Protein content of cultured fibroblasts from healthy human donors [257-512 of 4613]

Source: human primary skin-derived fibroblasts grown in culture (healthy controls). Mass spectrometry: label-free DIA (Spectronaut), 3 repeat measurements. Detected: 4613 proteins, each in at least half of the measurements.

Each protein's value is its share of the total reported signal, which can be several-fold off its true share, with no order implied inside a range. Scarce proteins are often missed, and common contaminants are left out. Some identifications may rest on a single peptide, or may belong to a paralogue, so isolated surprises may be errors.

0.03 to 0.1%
AARS1 Alanine--tRNA ligase, cytoplasmic
ACADVL Very long-chain specific acyl-CoA dehydrogenase, mitochondrial
ACOT8 Acyl-coenzyme A thioesterase 8
ACTN1 Alpha-actinin-1
ACTR3 Actin-related protein 3
ADH5 Alcohol dehydrogenase class-3
AHCY Adenosylhomocysteinase
AHCYL1 S-adenosylhomocysteine hydrolase-like protein 1
AKR1B1 Aldo-keto reductase family 1 member B1
ALDH1L2 Mitochondrial 10-formyltetrahydrofolate dehydrogenase
ALDH7A1 Alpha-aminoadipic semialdehyde dehydrogenase
ANXA4 Annexin A4
ANXA7 Annexin A7
AP2A1 AP-2 complex subunit alpha-1
AP2A2 AP-2 complex subunit alpha-2
AP2B1 AP-2 complex subunit beta
AP2S1 AP-2 complex subunit sigma
ARCN1 Coatomer subunit delta
ARF6 ADP-ribosylation factor 6
ARHGAP1 Rho GTPase-activating protein 1
ARHGDIA Rho GDP-dissociation inhibitor 1
ARL6IP5 PRA1 family protein 3
ARPC1B Actin-related protein 2/3 complex subunit 1B
ASPH Aspartyl/asparaginyl beta-hydroxylase
ASPM Abnormal spindle-like microcephaly-associated protein
ATIC Bifunctional purine biosynthesis protein ATIC
ATL3 Atlastin-3
ATP1A1 Sodium/potassium-transporting ATPase subunit alpha-1
ATP5F1C ATP synthase F(1) complex subunit gamma, mitochondrial
ATP5MG ATP synthase F(0) complex subunit g, mitochondrial
ATP5PD ATP synthase peripheral stalk subunit d, mitochondrial
ATP5PO ATP synthase peripheral stalk subunit OSCP, mitochondrial
BASP1 Brain acid soluble protein 1
BSG Basigin
C2CD2L Phospholipid transfer protein C2CD2L
C2orf49 Ashwin
CAP1 Adenylyl cyclase-associated protein 1
CAPN1 Calpain-1 catalytic subunit
CAPZA1 F-actin-capping protein subunit alpha-1
CBR1 Carbonyl reductase [NADPH] 1
CCT2 T-complex protein 1 subunit beta
CCT6A T-complex protein 1 subunit zeta
CCT7 T-complex protein 1 subunit eta
CD109 CD109 antigen
CD248 Endosialin
CD59 CD59 glycoprotein
CLIC4 Chloride intracellular channel protein 4
CLTA Clathrin light chain A
CNN2 Calponin-2
CNPY2 Protein canopy homolog 2
COL3A1 Collagen alpha-1(III) chain
COLGALT1 Procollagen galactosyltransferase 1
COPA Coatomer subunit alpha
COPB1 Coatomer subunit beta
COPG1 Coatomer subunit gamma-1
COTL1 Coactosin-like protein
COX4I1 Cytochrome c oxidase subunit 4 isoform 1, mitochondrial
CRTAP Cartilage-associated protein
CS Citrate synthase, mitochondrial
CSE1L Exportin-2
CSTB Cystatin-B
CTHRC1 Collagen triple helix repeat-containing protein 1
CTSB Cathepsin B
DAD1 Dolichyl-diphosphooligosaccharide--protein glycosyltransferase subunit DAD1
DARS1 Aspartate--tRNA ligase, cytoplasmic
DBN1 Drebrin
DCTN2 Dynactin subunit 2
DECR1 2,4-dienoyl-CoA reductase [(3E)-enoyl-CoA-producing], mitochondrial
DHX9 ATP-dependent RNA helicase A
DLST Dihydrolipoyllysine-residue succinyltransferase component of 2-oxoglutarate dehydrogenase complex, mitochondrial
DPYSL3 Dihydropyrimidinase-related protein 3
DSTN Destrin
DYNC1H1 Cytoplasmic dynein 1 heavy chain 1
EEF1B2 Elongation factor 1-beta
EEF1D Elongation factor 1-delta
EIF2S2 Eukaryotic translation initiation factor 2 subunit 2
EIF3E Eukaryotic translation initiation factor 3 subunit E
EIF4G1 Eukaryotic translation initiation factor 4 gamma 1
ELAVL1 ELAV-like protein 1
ELFN1 Protein ELFN1
EPRS1 Bifunctional glutamate/proline--tRNA ligase
ERGIC1 Endoplasmic reticulum-Golgi intermediate compartment protein 1
ERO1A ERO1-like protein alpha
ERP44 Endoplasmic reticulum resident protein 44
ESD S-formylglutathione hydrolase
ESYT1 Extended synaptotagmin-1
ETFB Electron transfer flavoprotein subunit beta
EWSR1 RNA-binding protein EWS
FASN Fatty acid synthase
FER Tyrosine-protein kinase Fer
FER1L6 Fer-1-like protein 6
FHL1 Four and a half LIM domains protein 1
FHL2 Four and a half LIM domains protein 2
FUBP1 Far upstream element-binding protein 1
GBA1 Lysosomal acid glucosylceramidase
GBP1 Guanylate-binding protein 1
GLS Glutaminase kidney isoform, mitochondrial
GNAI2 Guanine nucleotide-binding protein G(i) subunit alpha-2
GNS N-acetylglucosamine-6-sulfatase
GOT2 Aspartate aminotransferase, mitochondrial
GPX8 Probable glutathione peroxidase 8
GSN Gelsolin
GSTP1 Glutathione S-transferase P
HDLBP Vigilin
HEXB Beta-hexosaminidase subunit beta
HINT1 Adenosine 5'-monophosphoramidase HINT1
HK1 Hexokinase-1
HM13 Signal peptide peptidase
HMGA1 High mobility group protein HMG-I/HMG-Y
HNRNPA3 Heterogeneous nuclear ribonucleoprotein A3
HNRNPH3 Heterogeneous nuclear ribonucleoprotein H3
HNRNPL Heterogeneous nuclear ribonucleoprotein L
HP1BP3 Heterochromatin protein 1-binding protein 3
HSD17B4 Peroxisomal multifunctional enzyme type 2
HSPA4 Heat shock 70 kDa protein 4
HSPA4L Heat shock 70 kDa protein 4L
HYOU1 Hypoxia up-regulated protein 1
IARS1 Isoleucine--tRNA ligase, cytoplasmic
IDH1 Isocitrate dehydrogenase [NADP] cytoplasmic
IDH2 Isocitrate dehydrogenase [NADP], mitochondrial
IKBIP Inhibitor of nuclear factor kappa-B kinase-interacting protein
ILF3 Interleukin enhancer-binding factor 3
IMPDH2 Inosine-5'-monophosphate dehydrogenase 2
KHSRP Far upstream element-binding protein 2
KPNB1 Importin subunit beta-1
KRT7 Keratin, type II cytoskeletal 7
LASP1 LIM and SH3 domain protein 1
LIMA1 LIM domain and actin-binding protein 1
LMNB1 Lamin-B1
LMNB2 Lamin-B2
LMO7 LIM domain only protein 7
LRP1 Prolow-density lipoprotein receptor-related protein 1
MAP1B Microtubule-associated protein 1B
MAP4 Microtubule-associated protein 4
MARCKS Myristoylated alanine-rich C-kinase substrate
MGST1 Microsomal glutathione S-transferase 1
MIF Macrophage migration inhibitory factor
MRTO4 mRNA turnover protein 4 homolog
MT-CO2 Cytochrome c oxidase subunit 2
MTHFD1 C-1-tetrahydrofolate synthase, cytoplasmic
MYH14 Myosin-14
MYL9 Myosin regulatory light polypeptide 9
MYO1B Unconventional myosin-Ib
NAA10 N-alpha-acetyltransferase 10
NAGK N-acetyl-D-glucosamine kinase
NARS1 Asparagine--tRNA ligase, cytoplasmic
NCAPH Condensin complex subunit 2
NNMT Nicotinamide N-methyltransferase
NPM1 Nucleophosmin
NQO1 NAD(P)H dehydrogenase [quinone] 1
P3H1 Prolyl 3-hydroxylase 1
P4HA1 Prolyl 4-hydroxylase subunit alpha-1
PA2G4 Proliferation-associated protein 2G4
PCBP1 Poly(rC)-binding protein 1
PCNA Proliferating cell nuclear antigen
PDCD6IP Programmed cell death 6-interacting protein
PDLIM4 PDZ and LIM domain protein 4
PDLIM7 PDZ and LIM domain protein 7
PEBP1 Phosphatidylethanolamine-binding protein 1
PFN2 Profilin-2
PGAM1 Phosphoglycerate mutase 1
PGD 6-phosphogluconate dehydrogenase, decarboxylating
PGK1 Phosphoglycerate kinase 1
PGRMC1 Membrane-associated progesterone receptor component 1
PLOD1 Procollagen-lysine,2-oxoglutarate 5-dioxygenase 1
PLOD3 Multifunctional procollagen lysine hydroxylase and glycosyltransferase LH3
PLP2 Proteolipid protein 2
PLPP3 Phospholipid phosphatase 3
PPIC Peptidyl-prolyl cis-trans isomerase C
PPL Periplakin
PRDX2 Peroxiredoxin-2
PRKDC DNA-dependent protein kinase catalytic subunit
PSMA1 Proteasome subunit alpha type-1
PSMA3 Proteasome subunit alpha type-3
PSMA7 Proteasome subunit alpha type-7
PSMB1 Proteasome subunit beta type-1
PSMB2 Proteasome subunit beta type-2
PSMB5 Proteasome subunit beta type-5
PSMB6 Proteasome subunit beta type-6
PSMC1 26S proteasome regulatory subunit 4
PSMC2 26S proteasome regulatory subunit 7
PSMC4 26S proteasome regulatory subunit 6B
PSMD8 26S proteasome non-ATPase regulatory subunit 8
PSME1 Proteasome activator complex subunit 1
PTBP1 Polypyrimidine tract-binding protein 1
RAB18 Ras-related protein Rab-18
RAB5C Ras-related protein Rab-5C
RALY RNA-binding protein Raly
RNH1 Ribonuclease inhibitor
RPL14 Large ribosomal subunit protein eL14
RPL18A Large ribosomal subunit protein eL20
RPL21 Large ribosomal subunit protein eL21
RPL23 Large ribosomal subunit protein uL14
RPL23A Large ribosomal subunit protein uL23
RPL29 Large ribosomal subunit protein eL29
RPL35A Large ribosomal subunit protein eL33
RPL5 Large ribosomal subunit protein uL18
RPL9 Large ribosomal subunit protein uL6
RPLP0 Large ribosomal subunit protein uL10
RPN2 Dolichyl-diphosphooligosaccharide--protein glycosyltransferase subunit 2
RPS10 Small ribosomal subunit protein eS10
RPS11 Small ribosomal subunit protein uS17
RPS21 Small ribosomal subunit protein eS21
RPS23 Small ribosomal subunit protein uS12
RPS5 Small ribosomal subunit protein uS7
RSU1 Ras suppressor protein 1
RTN3 Reticulon-3
RUVBL1 RuvB-like 1
RUVBL2 RuvB-like 2
S100A10 Protein S100-A10
S100A13 Protein S100-A13
SCARB2 Lysosome membrane protein 2
SEC11A Signal peptidase complex catalytic subunit SEC11A
SEC22B Vesicle-trafficking protein SEC22b
SEC23A Protein transport protein Sec23A
SEC61A1 Protein transport protein Sec61 subunit alpha isoform 1
SEC61G Protein transport protein Sec61 subunit gamma
SECISBP2 Selenocysteine insertion sequence-binding protein 2
SEMA4B Semaphorin-4B
SEPTIN11 Septin-11
SEPTIN7 Septin-7
SLC1A5 Neutral amino acid transporter B(0)
SLC25A5 ADP/ATP translocase 2
SNRPA U1 small nuclear ribonucleoprotein A
SNRPD3 Small nuclear ribonucleoprotein Sm D3
SNX3 Sorting nexin-3
SNX9 Sorting nexin-9
SPCS3 Signal peptidase complex subunit 3
SPEN Msx2-interacting protein
SRM Spermidine synthase
SRP9 Signal recognition particle 9 kDa protein
SRSF7 Serine/arginine-rich splicing factor 7
SSR4 Translocon-associated protein subunit delta
STIP1 Stress-induced-phosphoprotein 1
STMN1 Stathmin
SUB1 Activated RNA polymerase II transcriptional coactivator p15
TGFBI Transforming growth factor-beta-induced protein ig-h3
THBS1 Thrombospondin-1
THY1 Thy-1 membrane glycoprotein
TLN2 Talin-2
TMED9 Transmembrane emp24 domain-containing protein 9
TMEM109 Voltage-gated monoatomic cation channel TMEM109
TMEM43 Transmembrane protein 43
TPD52L2 Tumor protein D54
TPM3 Tropomyosin alpha-3 chain
TUBB2A Tubulin beta-2A chain
UBE2V1 Ubiquitin-conjugating enzyme E2 variant 1
UGGT1 UDP-glucose:glycoprotein glucosyltransferase 1
UGP2 UTP--glucose-1-phosphate uridylyltransferase
VPS35 Vacuolar protein sorting-associated protein 35
VWA8 von Willebrand factor A domain-containing protein 8
XRCC5 X-ray repair cross-complementing protein 5
XRCC6 X-ray repair cross-complementing protein 6
YARS1 Tyrosine--tRNA ligase, cytoplasmic
YBX1 Y-box-binding protein 1
YWHAH 14-3-3 protein eta